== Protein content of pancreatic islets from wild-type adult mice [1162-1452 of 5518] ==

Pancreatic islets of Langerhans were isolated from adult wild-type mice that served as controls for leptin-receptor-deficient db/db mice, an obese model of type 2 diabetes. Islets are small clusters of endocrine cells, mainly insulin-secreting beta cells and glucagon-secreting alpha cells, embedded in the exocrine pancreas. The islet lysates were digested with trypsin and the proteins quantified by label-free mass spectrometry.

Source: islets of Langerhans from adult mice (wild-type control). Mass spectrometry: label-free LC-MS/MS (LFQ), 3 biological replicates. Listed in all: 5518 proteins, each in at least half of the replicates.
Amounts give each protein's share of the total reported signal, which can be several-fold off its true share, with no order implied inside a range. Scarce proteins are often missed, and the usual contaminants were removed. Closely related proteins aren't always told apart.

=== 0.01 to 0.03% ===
ATP-binding cassette sub-family D member 3 (Abcd3); ATP-binding cassette sub-family F member 1 (Abcf1); Isobutyryl-CoA dehydrogenase, mitochondrial (Acad8); Complex I assembly factor ACAD9, mitochondrial (Acad9); Medium-chain specific acyl-CoA dehydrogenase, mitochondrial (Acadm); Short-chain specific acyl-CoA dehydrogenase, mitochondrial (Acads); Acyl-coenzyme A thioesterase 2, mitochondrial (Acot2); Beta-actin-like protein 2 (Actbl2); Alpha-centractin (Actr1a); Adenylosuccinate lyase (Adsl); Adenylosuccinate synthetase isozyme 2 (Adss2); ATPase family gene 2 protein homolog A (Afg2a); Mitochondrial inner membrane m-AAA protease component AFG3L2 (Afg3l2); Activator of 90 kDa heat shock protein ATPase homolog 1 (Ahsa1); Apoptosis-inducing factor 1, mitochondrial (Aifm1); A-kinase anchor protein 12 (Akap12); Fructose-bisphosphate aldolase B (Aldob); Acidic leucine-rich nuclear phosphoprotein 32 family member E (Anp32e); Annexin A11 (Anxa11); Amine oxidase [copper-containing] 3 (Aoc3); AP-2 complex subunit alpha-1 (Ap2a1); AP-2 complex subunit mu (Ap2m1); AP-3 complex subunit sigma-1 (Ap3s1); Brefeldin A-inhibited guanine nucleotide-exchange protein 1 (Arfgef1); Actin-related protein 2/3 complex subunit 4 (Arpc4); Arpin (Arpin); Argininosuccinate lyase (Asl); Isoaspartyl peptidase/L-asparaginase (Asrgl1); Argininosuccinate synthase (Ass1); ATP synthase F(0) complex subunit g, mitochondrial (Atp5mg).
V-type proton ATPase subunit F (Atp6v1f); Ataxin-10 (Atxn10); Ataxin-2-like protein (Atxn2l); Methylglutaconyl-CoA hydratase, mitochondrial (Auh); BAG family molecular chaperone regulator 3 (Bag3); Myc box-dependent-interacting protein 1 (Bin1); Bleomycin hydrolase (Blmh); Carbonic anhydrase 1 (Ca1); Calcyclin-binding protein (Cacybp); F-actin-capping protein subunit alpha-1 (Capza1); Calcium-regulated heat stable protein 1 (Carhsp1); Calpastatin (Cast); Caveolae-associated protein 2 (Cavin2); Cell division cycle and apoptosis regulator protein 1 (Ccar1); Cell cycle and apoptosis regulator protein 2 (Ccar2); PAT complex subunit CCDC47 (Ccdc47); CD2-associated protein (Cd2ap); Cell division cycle 5-like protein (Cdc5l); Cingulin (Cgn); Anamorsin (Ciapin1); Cordon-bleu protein-like 1 (Cobll1); Conserved oligomeric Golgi complex subunit 1 (Cog1); Conserved oligomeric Golgi complex subunit 2 (Cog2); Conserved oligomeric Golgi complex subunit 3 (Cog3); Catechol O-methyltransferase (Comt); Coatomer subunit gamma-2 (Copg2); COP9 signalosome complex subunit 3 (Cops3); Coatomer subunit zeta-2 (Copz2); Cytochrome c oxidase copper chaperone (Cox17); Cytochrome c oxidase subunit 6A1, mitochondrial (Cox6a1).
Carboxypeptidase D (Cpd); Carboxypeptidase Q (Cpq); Cold shock domain-containing protein E1 (Csde1); Casein kinase II subunit alpha (Csnk2a1); Death-associated protein 1 (Dap); DNA damage-binding protein 1 (Ddb1); Dehydrogenase/reductase SDR family member 1 (Dhrs1); DnaJ homolog subfamily C member 1 (Dnajc1); Dipeptidyl peptidase 4 (Dpp4); Eukaryotic translation initiation factor 2A (Eif2a); Eukaryotic translation initiation factor 3 subunit K (Eif3k); Eukaryotic translation initiation factor 3 subunit M (Eif3m); Eukaryotic translation initiation factor 4 gamma 3 (Eif4g3); Elongin-B (Elob); Elongator complex protein 1 (Elp1); EMILIN-1 (Emilin1); Ectonucleoside triphosphate diphosphohydrolase 3 (Entpd3); Endoplasmic reticulum resident protein 27 (Erp27); RNA-binding protein EWS (Ewsr1); Oxaloacetate tautomerase FAHD1, mitochondrial (Fahd1); Oxaloacetate tautomerase Fahd2a, mitochondrial (Fahd2a); Constitutive coactivator of PPAR-gamma-like protein 2 (Fam120c); rRNA 2'-O-methyltransferase fibrillarin (Fbl); Farnesyl pyrophosphate synthase (Fdps); Ferrochelatase, mitochondrial (Fech); Four and a half LIM domains protein 1 (Fhl1); Fucose mutarotase (Fuom); Ras GTPase-activating protein-binding protein 2 (G3bp2); Glucose-6-phosphate 1-dehydrogenase X (G6pdx); Trifunctional purine biosynthetic protein adenosine-3 (Gart).
2-amino-3-ketobutyrate coenzyme A ligase, mitochondrial (Gcat); ATPase GET3 (Get3); Glutaminase kidney isoform, mitochondrial (Gls); Guanine nucleotide-binding protein G(q) subunit alpha (Gnaq); Guanine nucleotide-binding protein G(s) subunit alpha isoforms XLas (Gnas); Gephyrin (Gphn); GrpE protein homolog 1, mitochondrial (Grpel1); Glutathione S-transferase A3 (Gsta3); Glutathione S-transferase theta-1 (Gstt1); Guanylate kinase (Guk1); H-2 class II histocompatibility antigen, A-D alpha chain (H2-Aa); H-2 class I histocompatibility antigen, D-D alpha chain (H2-D1); H-2 class I histocompatibility antigen, K-D alpha chain (H2-K1); H2B.U histone 2 (H2bu2/H2bc26); Host cell factor 1 (Hcfc1); Beta-hexosaminidase subunit alpha (Hexa); 3-hydroxyisobutyrate dehydrogenase, mitochondrial (Hibadh); 3-hydroxyisobutyryl-CoA hydrolase, mitochondrial (Hibch); Signal peptide peptidase (Hm13); Hydroxymethylglutaryl-CoA lyase, mitochondrial (Hmgcl); High mobility group nucleosome-binding domain-containing protein 5 (Hmgn5); Heme oxygenase 2 (Hmox2); Heterogeneous nuclear ribonucleoprotein L-like (Hnrnpll); Heterogeneous nuclear ribonucleoprotein U-like protein 1 (Hnrnpul1); Very-long-chain 3-oxoacyl-CoA reductase (Hsd17b12); 17-beta-hydroxysteroid dehydrogenase 13 (Hsd17b13); Peroxisomal multifunctional enzyme type 2 (Hsd17b4); Heat shock 70 kDa protein 1B (Hspa1b/Hspa1a); Heat shock-related 70 kDa protein 2 (Hspa2); Isoleucine--tRNA ligase, mitochondrial (Iars2).
Islet cell autoantigen 1 (Ica1); Insulin-degrading enzyme (Ide); Insulin-like growth factor-binding protein 7 (Igfbp7); Inosine-5'-monophosphate dehydrogenase 2 (Impdh2); Inosine triphosphate pyrophosphatase (Itpa); BTB/POZ domain-containing protein KCTD12 (Kctd12); Lysine-specific histone demethylase 1B (Kdm1b); Alpha-ketoglutarate dehydrogenase component 4 (Kgd4); Kinesin-like protein KIF27 (Kif27); Histone-lysine N-methyltransferase 2A (Kmt2a); Importin subunit alpha-4 (Kpna3); Lysosome-associated membrane glycoprotein 1 (Lamp1); LIM domain and actin-binding protein 1 (Lima1); Amine oxidase [flavin-containing] A (Maoa); Mitogen-activated protein kinase 1 (Mapk1); Mitogen-activated protein kinase 3 (Mapk3); Microtubule-associated protein RP/EB family member 3 (Mapre3); S-adenosylmethionine synthase isoform type-1 (Mat1a); Mitochondrial antiviral-signaling protein (Mavs); Methylcrotonoyl-CoA carboxylase subunit alpha, mitochondrial (Mccc1); Methylcrotonoyl-CoA carboxylase beta chain, mitochondrial (Mccc2); Malignant T-cell-amplified sequence 1 (Mcts1); Enoyl-[acyl-carrier-protein] reductase, mitochondrial (Mecr); Methionine aminopeptidase 1 (Metap1); Methyltransferase-like 26 (Mettl26); Mitochondrial carrier homolog 2 (Mtch2); Phosphatidylinositol-3-phosphate phosphatase MTMR7 (Mtmr7); Myotrophin (Mtpn); Microsomal triglyceride transfer protein large subunit (Mttp); Myosin light chain kinase, smooth muscle (Mylk).
Nicotinamide phosphoribosyltransferase (Nampt); Gamma-soluble NSF attachment protein (Napg); Neutral cholesterol ester hydrolase 1 (Nceh1); BOS complex subunit NCLN (Ncln); NADH dehydrogenase [ubiquinone] 1 alpha subcomplex subunit 12 (Ndufa12); NADH dehydrogenase [ubiquinone] 1 alpha subcomplex subunit 7 (Ndufa7); NADH dehydrogenase [ubiquinone] 1 beta subcomplex subunit 11, mitochondrial (Ndufb11); NADH dehydrogenase [ubiquinone] 1 beta subcomplex subunit 7 (Ndufb7); NADH dehydrogenase [ubiquinone] 1 beta subcomplex subunit 8, mitochondrial (Ndufb8); E3 ubiquitin-protein ligase NEDD4 (Nedd4); Protein Niban 2 (Niban2); Nischarin (Nisch); Nucleolar protein 58 (Nop58); Neuroplastin (Nptn); 5'(3')-deoxyribonucleotidase, cytosolic type (Nt5c); Nuclear migration protein nudC (Nudc); Nuclear transport factor 2 (Nutf2); Ornithine aminotransferase, mitochondrial (Oat); OCIA domain-containing protein 1 (Ociad1); OCIA domain-containing protein 2 (Ociad2); Oligosaccharyltransferase complex subunit OSTC (Ostc); Ubiquitin thioesterase OTUB1 (Otub1); Serine/threonine-protein kinase OSR1 (Oxsr1); Protein kinase C and casein kinase substrate in neurons protein 2 (Pacsin2); Platelet-activating factor acetylhydrolase IB subunit beta (Pafah1b1); Bifunctional phosphoribosylaminoimidazole carboxylase/phosphoribosylaminoimidazole succinocarboxamide synthetase (Paics); Bifunctional 3'-phosphoadenosine 5'-phosphosulfate synthase 1 (Papss1); Prenylcysteine oxidase 1 (Pcyox1); Programmed cell death protein 5 (Pdcd5); PDZ and LIM domain protein 1 (Pdlim1).
PDZ and LIM domain protein 5 (Pdlim5); Sister chromatid cohesion protein PDS5 homolog A (Pds5a); Pyridoxal kinase (Pdxk); Proenkephalin-B (Pdyn); Prefoldin subunit 2 (Pfdn2); Prefoldin subunit 6 (Pfdn6); Glycerol-3-phosphate phosphatase (Pgp); Phosphatidylinositol-binding clathrin assembly protein (Picalm); Plexin-B2 (Plxnb2); Mitochondrial-processing peptidase subunit alpha (Pmpca); Pancreatic lipase-related protein 2 (Pnliprp2); Serine/threonine-protein phosphatase PP1-beta catalytic subunit (Ppp1cb); Phosphoribosyl pyrophosphate synthase-associated protein 2 (Prpsap2); Phosphoserine aminotransferase (Psat1); Proteasome subunit beta type-4 (Psmb4); Proteasome subunit beta type-5 (Psmb5); 26S proteasome non-ATPase regulatory subunit 12 (Psmd12); 26S proteasome non-ATPase regulatory subunit 5 (Psmd5); Proteasome activator complex subunit 2 (Psme2); Parathymosin (Ptms); Serine/threonine-protein phosphatase 2A activator (Ptpa); Tyrosine-protein phosphatase non-receptor type 23 (Ptpn23); Pyrroline-5-carboxylate reductase 3 (Pycr3); Uncharacterized protein FLJ45252 homolog (Q6PIU9); Queuosine 5'-phosphate N-glycosylase/hydrolase (QNG1); Ras-related protein Rab-1B (Rab1b); Ras-related protein Rab-27A (Rab27a); Ras-related protein Rab-3D (Rab3d); Ankycorbin (Rai14); Ran GTPase-activating protein 1 (Rangap1).
Large ribosomal subunit protein eL38 (Rpl38); Ribosomal protein S6 kinase alpha-3 (Rps6ka3); Reticulon-3 (Rtn3); RuvB-like 1 (Ruvbl1); Protein S100-A6 (S100a6); Scaffold attachment factor B1 (Safb); Histone deacetylase complex subunit SAP18 (Sap18); Lysosome membrane protein 2 (Scarb2); N-terminal kinase-like protein (Scyl1); Protein transport protein Sec24A (Sec24a); SEC24 homolog B, COPII coat complex component (Sec24b); Septin-1 (Septin1); Splicing factor 3A subunit 3 (Sf3a3); Small glutamine-rich tetratricopeptide repeat-containing protein alpha (Sgta); Endophilin-B1 (Sh3glb1); SH3 and multiple ankyrin repeat domains protein 3 (Shank3); Serine hydroxymethyltransferase, mitochondrial (Shmt2); Sickle tail protein (Skt); Mitochondrial 2-oxoglutarate/malate carrier protein (Slc25a11); STE20-like serine/threonine-protein kinase (Slk); Stromal membrane-associated protein 2 (Smap2); Beta-synuclein (Sncb); U1 small nuclear ribonucleoprotein A (Snrpa); NHP2-like protein 1 (Snu13); Sorbitol dehydrogenase (Sord); Serine protease inhibitor Kazal-type 1 (Spink1); Signal recognition particle 14 kDa protein (Srp14); Serine/arginine-rich splicing factor 7 (Srsf7); Translocon-associated protein subunit gamma (Ssr3); START domain-containing protein 10 (Stard10).
Stromal interaction molecule 1 (Stim1); Serine/threonine-protein kinase 26 (Stk26); Protein SGT1 homolog (Sugt1); Small ubiquitin-related modifier 3 (Sumo3); Sulfite oxidase, mitochondrial (Suox); Synapse-associated protein 1 (Syap1); TBC1 domain family member 15 (Tbc1d15); Transcription elongation factor A protein 1 (Tcea1); Very-long-chain enoyl-CoA reductase (Tecr); Thy-1 membrane glycoprotein (Thy1); Tight junction protein 1 (Tjp1); Tight junction protein 2 (Tjp2); Transmembrane protein 214 (Tmem214); Transmembrane protein 43 (Tmem43); Lamina-associated polypeptide 2, isoforms alpha/zeta (Tmpo); Thymosin beta (Tmsb15b2); Methyltransferase like 7A1 (Tmt1a); Thioredoxin-related transmembrane protein 1 (Tmx1); Transportin-1 (Tnpo1); TOM1-like protein 2 (Tom1l2); Mitochondrial import receptor subunit TOM70 (Tomm70); DNA topoisomerase 2-beta (Top2b); TP53-binding protein 1 (Tp53bp1); Tropomyosin beta chain (Tpm2); Tubulin polymerization-promoting protein family member 3 (Tppp3); E3 ubiquitin/ISG15 ligase TRIM25 (Trim25); Tumor protein p53-inducible protein 11 (Trp53i11); Tubulin--tyrosine ligase-like protein 12 (Ttll12); Titin (Ttn); Tubulin beta-3 chain (Tubb3).
Twinfilin-1 (Twf1); Twisted gastrulation protein homolog 1 (Twsg1); Alpha-taxilin (Txlna); Splicing factor U2AF 35 kDa subunit (U2af1); Splicing factor U2AF 65 kDa subunit (U2af2); SUMO-activating enzyme subunit 2 (Uba2); SUMO-conjugating enzyme UBC9 (Ube2i); E3 ubiquitin-protein ligase UBR2 (Ubr2); Ubiquitin carboxyl-terminal hydrolase isozyme L3 (Uchl3/Uchl4); Ufm1-specific protease 2 (Ufsp2); UDP-glucose:glycoprotein glucosyltransferase 1 (Uggt2); Uridine 5'-monophosphate synthase (Umps); Ubiquitin carboxyl-terminal hydrolase 14 (Usp14); Synaptic vesicle membrane protein VAT-1 homolog-like (Vat1l); Vacuolar protein sorting-associated protein 29 (Vps29); Vesicle transport through interaction with t-SNAREs homolog 1B (Vti1b); Wolframin (Wfs1); Synaptobrevin homolog YKT6 (Ykt6); Zymogen granule membrane protein 16 (Zg16); BUB3-interacting and GLEBS motif-containing protein ZNF207 (Znf207); Zinc finger Ran-binding domain-containing protein 2 (Zranb2).